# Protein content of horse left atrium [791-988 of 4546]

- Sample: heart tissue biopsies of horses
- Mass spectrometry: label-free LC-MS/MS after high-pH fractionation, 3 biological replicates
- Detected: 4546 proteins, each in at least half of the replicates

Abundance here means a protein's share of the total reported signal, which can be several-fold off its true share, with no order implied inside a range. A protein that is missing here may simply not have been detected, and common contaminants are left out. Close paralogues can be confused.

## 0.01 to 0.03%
- "SEPT11" septin 11 [ENSECAP00000005055]
- "SEPT8" septin 8 [ENSECAP00000020066]
- ABCB8 ATP-binding cassette, sub-family B (MDR/TAP), member 8 [ENSECAP00000008101]
- ABHD11 abhydrolase domain containing 11 [ENSECAP00000021613]
- ACAD8 acyl-CoA dehydrogenase family, member 8 [ENSECAP00000009029]
- ACOT11 acyl-CoA thioesterase 11 [ENSECAP00000000235]
- ACOT6 acyl-CoA thioesterase 6 [ENSECAP00000014043]
- ACOT9 acyl-CoA thioesterase 9 [ENSECAP00000016939]
- ACP1 acid phosphatase 1, soluble [ENSECAP00000008037]
- ACSS3 acyl-CoA synthetase short-chain family member 3 [ENSECAP00000006435]
- ACTA1 Uncharacterized protein [ENSECAP00000000126]
- ACY1 Uncharacterized protein [ENSECAP00000008546]
- ADD1 adducin 1 (alpha) [ENSECAP00000011200]
- AIMP1 aminoacyl tRNA synthetase complex-interacting multifunctional protein 1 [ENSECAP00000004623]
- ALCAM activated leukocyte cell adhesion molecule [ENSECAP00000016606]
- ALDH18A1 aldehyde dehydrogenase 18 family, member A1 [ENSECAP00000015003]
- ALDH1L1 aldehyde dehydrogenase 1 family, member L1 [ENSECAP00000018494]
- AMBP alpha-1-microglobulin/bikunin precursor [ENSECAP00000006616]
- AMT aminomethyltransferase [ENSECAP00000010169]
- ANK1 ankyrin 1, erythrocytic [ENSECAP00000013049]
- APEH acylaminoacyl-peptide hydrolase [ENSECAP00000010718]
- APOB apolipoprotein B [ENSECAP00000007072]
- APPL1 adaptor protein, phosphotyrosine interaction, PH domain and leucine zipper containing 1 [ENSECAP00000015538]
- ARHGDIB Rho GDP-dissociation inhibitor 2-like protein [ENSECAP00000011470]
- ASPH aspartate beta-hydroxylase [ENSECAP00000018926]
- ATP6V1A ATPase, H+ transporting, lysosomal 70kDa, V1 subunit A [ENSECAP00000019205]
- AUH AU RNA binding protein/enoyl-CoA hydratase [ENSECAP00000006919]
- B2M Equus caballus beta-2-microglobulin (B2M), mRNA. [ENSECAP00000000811]
- C19orf70 chromosome 19 open reading frame 70 [ENSECAP00000010395]
- C1orf123 chromosome 1 open reading frame 123 [ENSECAP00000018882]
- C20orf27 chromosome 20 open reading frame 27 [ENSECAP00000018973]
- CAMK2G calcium/calmodulin-dependent protein kinase II gamma [ENSECAP00000001198]
- CCDC58 coiled-coil domain containing 58 [ENSECAP00000021160]
- CD36 CD36 molecule (thrombospondin receptor) [ENSECAP00000013084]
- CDC37 cell division cycle 37 [ENSECAP00000010796]
- CKAP5 cytoskeleton associated protein 5 [ENSECAP00000014342]
- CLEC3B C-type lectin domain family 3, member B [ENSECAP00000004386]
- COBL cordon-bleu WH2 repeat protein [ENSECAP00000019050]
- COPA coatomer protein complex, subunit alpha [ENSECAP00000019949]
- COPS3 COP9 signalosome complex subunit 3-like protein [ENSECAP00000018402]
- COPS5 COP9 signalosome subunit 5 [ENSECAP00000011800]
- COPS6 COP9 signalosome subunit 6 [ENSECAP00000007091]
- CSNK2A1 Uncharacterized protein [ENSECAP00000005940]
- CTH cystathionine gamma-lyase [ENSECAP00000012930]
- DDX39B DEAD (Asp-Glu-Ala-Asp) box polypeptide 39B [ENSECAP00000006173]
- DHRS4 Uncharacterized protein [ENSECAP00000016618]
- DHRS7B dehydrogenase/reductase (SDR family) member 7B [ENSECAP00000019621]
- DNAJA2 DnaJ (Hsp40) homolog, subfamily A, member 2 [ENSECAP00000007527]
- DNAJC11 DnaJ (Hsp40) homolog, subfamily C, member 11 [ENSECAP00000005398]
- DUSP3 dual specificity phosphatase 3 [ENSECAP00000009739]
- DYNC1I2 dynein, cytoplasmic 1, intermediate chain 2 [ENSECAP00000006295]
- DYNLL2 dynein, light chain, LC8-type 2 [ENSECAP00000013311]
- EEA1 early endosome antigen 1 [ENSECAP00000005731]
- EEF1B2 eukaryotic translation elongation factor 1 beta 2 [ENSECAP00000014209]
- EIF1 eukaryotic translation initiation factor 1 [ENSECAP00000010359]
- EIF4G1 Equus caballus eukaryotic translation initiation factor 4 gamma, 1 (EIF4G1), mRNA. [ENSECAP00000006802]
- ENSECAG00000000144 Uncharacterized protein [ENSECAP00000000101]
- ENSECAG00000000537 Uncharacterized protein [ENSECAP00000005499]
- ENSECAG00000005078 Uncharacterized protein [ENSECAP00000003495]
- ENSECAG00000009680 Uncharacterized protein [ENSECAP00000007833]
- ENSECAG00000010661 ribosomal protein L21 [ENSECAP00000008633]
- ENSECAG00000015258 Uncharacterized protein [ENSECAP00000012978]
- ENSECAG00000017497 Uncharacterized protein [ENSECAP00000015051]
- ENSECAG00000017645 Uncharacterized protein [ENSECAP00000015361]
- ENSECAG00000019873 Uncharacterized protein [ENSECAP00000017347]
- ENSECAG00000021359 Reticulon [ENSECAP00000018884]
- ENSECAG00000022389 poly(rC) binding protein 2 [ENSECAP00000020217]
- ENSECAG00000024361 Sulfurtransferase [ENSECAP00000021813]
- EPHX1 epoxide hydrolase 1, microsomal (xenobiotic) [ENSECAP00000017160]
- EPHX2 epoxide hydrolase 2, cytoplasmic [ENSECAP00000021131]
- ETHE1 ethylmalonic encephalopathy 1 [ENSECAP00000008805]
- EXOG endo/exonuclease (5-3), endonuclease G-like [ENSECAP00000013325]
- F9 coagulation factor IX [ENSECAP00000018890]
- FAM213A family with sequence similarity 213, member A [ENSECAP00000007147]
- FARSB phenylalanyl-tRNA synthetase, beta subunit [ENSECAP00000020920]
- FECH ferrochelatase [ENSECAP00000010231]
- FGF1 fibroblast growth factor 1 (acidic) [ENSECAP00000018264]
- FIS1 fission 1 (mitochondrial outer membrane) homolog (S. cerevisiae) [ENSECAP00000010996]
- FLNB filamin B, beta [ENSECAP00000014676]
- FLOT1 flotillin 1 [ENSECAP00000019710]
- FN3K fructosamine 3 kinase [ENSECAP00000006619]
- FUNDC2 FUN14 domain containing 2 [ENSECAP00000022812]
- GARS glycyl-tRNA synthetase [ENSECAP00000017220]
- GFM1 G elongation factor, mitochondrial 1 [ENSECAP00000022915]
- GMPS guanine monphosphate synthase [ENSECAP00000020721]
- GNAO1 guanine nucleotide binding protein (G protein), alpha activating activity polypeptide O [ENSECAP00000011043]
- GRPEL1 GrpE-like 1, mitochondrial (E. coli) [ENSECAP00000007642]
- HMOX2 heme oxygenase (decycling) 2 [ENSECAP00000014879]
- HNRNPA3 heterogeneous nuclear ribonucleoprotein A3 [ENSECAP00000020855]
- HNRNPR heterogeneous nuclear ribonucleoprotein R [ENSECAP00000011794]
- HSD17B8 hydroxysteroid (17-beta) dehydrogenase 8 [ENSECAP00000009053]
- HSPB3 heat shock 27kDa protein 3 [ENSECAP00000003073]
- HUWE1 HECT, UBA and WWE domain containing 1, E3 ubiquitin protein ligase [ENSECAP00000020205]
- HYOU1 hypoxia up-regulated 1 [ENSECAP00000011454]
- ILVBL ilvB (bacterial acetolactate synthase)-like [ENSECAP00000015233]
- L2HGDH L-2-hydroxyglutarate dehydrogenase [ENSECAP00000017901]
- LMNB2 lamin B2 [ENSECAP00000009239]
- MACF1 microtubule-actin crosslinking factor 1 [ENSECAP00000014316]
- MAP1B microtubule-associated protein 1B [ENSECAP00000023042]
- MAP3K20 Uncharacterized protein [ENSECAP00000000450]
- MAPRE2 microtubule-associated protein, RP/EB family, member 2 [ENSECAP00000010733]
- MCAT malonyl CoA:ACP acyltransferase (mitochondrial) [ENSECAP00000016542]
- MCCC2 methylcrotonoyl-CoA carboxylase 2 (beta) [ENSECAP00000008121]
- MINOS1 mitochondrial inner membrane organizing system 1 [ENSECAP00000006217]
- MRPL12 mitochondrial ribosomal protein L12 [ENSECAP00000007326]
- MYOT myotilin [ENSECAP00000018365]
- MYPN myopalladin [ENSECAP00000012977]
- NADK2 NAD kinase 2, mitochondrial [ENSECAP00000017466]
- NAMPT nicotinamide phosphoribosyltransferase [ENSECAP00000010549]
- NAPA N-ethylmaleimide-sensitive factor attachment protein, alpha [ENSECAP00000005451]
- NDUFC1 NADH dehydrogenase (ubiquinone) 1, subcomplex unknown, 1, 6kDa [ENSECAP00000019329]
- NFS1 NFS1 cysteine desulfurase [ENSECAP00000020158]
- NIT2 nitrilase family, member 2 [ENSECAP00000018562]
- NLRX1 NLR family member X1 [ENSECAP00000016970]
- NPM1 nucleophosmin (nucleolar phosphoprotein B23, numatrin) [ENSECAP00000019566]
- NPR3 natriuretic peptide receptor 3 [ENSECAP00000017782]
- NT5DC3 5-nucleotidase domain containing 3 [ENSECAP00000016086]
- NT5E 5-nucleotidase, ecto (CD73) [ENSECAP00000007576]
- OGN osteoglycin [ENSECAP00000015529]
- OPLAH 5-oxoprolinase (ATP-hydrolysing) [ENSECAP00000010480]
- OXSM 3-oxoacyl-ACP synthase, mitochondrial [ENSECAP00000000457]
- OXSR1 oxidative stress responsive 1 [ENSECAP00000017204]
- PA2G4 Uncharacterized protein [ENSECAP00000005241]
- PAFAH1B3 platelet-activating factor acetylhydrolase 1b, catalytic subunit 3 (29kDa) [ENSECAP00000008799]
- PALMD palmdelphin [ENSECAP00000001109]
- PARVB parvin, beta [ENSECAP00000007297]
- PDIA4 protein disulfide isomerase family A, member 4 [ENSECAP00000006791]
- PEA15 phosphoprotein enriched in astrocytes 15 [ENSECAP00000016705]
- PEPD peptidase D [ENSECAP00000021307]
- PFKL phosphofructokinase, liver [ENSECAP00000016072]
- PGM2 phosphoglucomutase 2 [ENSECAP00000007456]
- PITPNA phosphatidylinositol transfer protein, alpha [ENSECAP00000014996]
- PLPBP proline synthetase co-transcribed homolog (bacterial) [ENSECAP00000007044]
- PLXNB2 plexin B2 [ENSECAP00000017324]
- PNPT1 polyribonucleotide nucleotidyltransferase 1 [ENSECAP00000018208]
- PPM1F protein phosphatase, Mg2+/Mn2+ dependent, 1F [ENSECAP00000014090]
- PPP1R12A protein phosphatase 1, regulatory subunit 12A [ENSECAP00000018104]
- PPP2CB Serine/threonine-protein phosphatase [ENSECAP00000009288]
- PPP2R2A protein phosphatase 2, regulatory subunit B, alpha [ENSECAP00000016955]
- PSAP prosaposin [ENSECAP00000019406]
- PSMB2 proteasome (prosome, macropain) subunit, beta type, 2 [ENSECAP00000019124]
- PSMD1 proteasome (prosome, macropain) 26S subunit, non-ATPase, 1 [ENSECAP00000006869]
- PSMD4 phosphatidylinositol-4-phosphate 5-kinase, type I, alpha [ENSECAP00000006722]
- PSMD7 proteasome (prosome, macropain) 26S subunit, non-ATPase, 7 [ENSECAP00000017866]
- PTPN11 protein tyrosine phosphatase, non-receptor type 11 [ENSECAP00000022175]
- RAB2A Uncharacterized protein [ENSECAP00000010070]
- RAB5B RAB5B, member RAS oncogene family [ENSECAP00000020810]
- RAB7A RAB7A, member RAS oncogene family [ENSECAP00000010406]
- RABGGTA Rab geranylgeranyltransferase, alpha subunit [ENSECAP00000006027]
- RAN RAN, member RAS oncogene family [ENSECAP00000018078]
- RARS arginyl-tRNA synthetase [ENSECAP00000021990]
- RDX radixin [ENSECAP00000003181]
- RHOA ras homolog family member C [ENSECAP00000008136]
- RPL11 ribosomal protein L11 [ENSECAP00000018662]
- RPL13 ribosomal protein L13 [ENSECAP00000009630]
- RPL13A ribosomal protein L13a [ENSECAP00000013691]
- RPL14 ribosomal protein L14 [ENSECAP00000022995]
- RPL22 ribosomal protein L22 [ENSECAP00000022590]
- RPL26 ribosomal protein L26 [ENSECAP00000013381]
- RPL30 ribosomal protein L30 [ENSECAP00000019208]
- RPL31 ribosomal protein L31 [ENSECAP00000021512]
- RPL34 ribosomal protein L34 [ENSECAP00000017270]
- RPLP1 Uncharacterized protein [ENSECAP00000006580]
- RPS12 40S ribosomal protein S12 [ENSECAP00000001730]
- RPS16 ribosomal protein S16 [ENSECAP00000003502]
- RPS19 ribosomal protein S19 [ENSECAP00000007757]
- RPS25 ribosomal protein S25 [ENSECAP00000018437]
- RPS28 ribosomal protein S28 [ENSECAP00000014817]
- RPS6 ribosomal protein S6 [ENSECAP00000013727]
- RTN4IP1 reticulon 4 interacting protein 1 [ENSECAP00000016805]
- SAR1A secretion associated, Ras related GTPase 1A [ENSECAP00000007915]
- SERPINF1 Equus caballus serpin peptidase inhibitor, clade F (alpha-2 antiplasmin, pigment epithelium derived factor), member 1 (SERPINF1), mRNA. [ENSECAP00000019875]
- SGCG sarcoglycan, gamma (35kDa dystrophin-associated glycoprotein) [ENSECAP00000019106]
- SH3BGR SH3 domain binding glutamate-rich protein [ENSECAP00000008599]
- SH3BGRL SH3 domain binding glutamate-rich protein like [ENSECAP00000010333]
- SH3KBP1 SH3-domain kinase binding protein 1 [ENSECAP00000015942]
- SH3RF2 SH3 domain containing ring finger 2 [ENSECAP00000021979]
- SLC8A1 Uncharacterized protein [ENSECAP00000002727]
- SND1 staphylococcal nuclease and tudor domain containing 1 [ENSECAP00000010447]
- SPG7 spastic paraplegia 7 (pure and complicated autosomal recessive) [ENSECAP00000016432]
- SWAP70 SWAP switching B-cell complex 70kDa subunit [ENSECAP00000020047]
- TACC2 Uncharacterized protein [ENSECAP00000016196]
- TBCA tubulin folding cofactor A [ENSECAP00000007296]
- TFAM transcription factor A, mitochondrial [ENSECAP00000007695]
- TIMM13 translocase of inner mitochondrial membrane 13 homolog (yeast) [ENSECAP00000008660]
- TIMM21 translocase of inner mitochondrial membrane 21 homolog (yeast) [ENSECAP00000014432]
- TMED10 transmembrane emp24-like trafficking protein 10 (yeast) [ENSECAP00000006885]
- TMX3 thioredoxin-related transmembrane protein 3 [ENSECAP00000022339]
- TMX4 thioredoxin-related transmembrane protein 4 [ENSECAP00000005610]
- TNXB tenascin XB [ENSECAP00000012129]
- TPPP3 tubulin polymerization-promoting protein family member 3 [ENSECAP00000005231]
- TPR translocated promoter region, nuclear basket protein [ENSECAP00000019004]
- TSFM Ts translation elongation factor, mitochondrial [ENSECAP00000008458]
- TST thiosulfate sulfurtransferase (rhodanese) [ENSECAP00000001546]
- UBE2L3 Uncharacterized protein [ENSECAP00000016777]
- UROD uroporphyrinogen decarboxylase [ENSECAP00000009662]
- USP14 ubiquitin specific peptidase 14 (tRNA-guanine transglycosylase) [ENSECAP00000020680]
- VAT1 vesicle amine transport 1 [ENSECAP00000014473]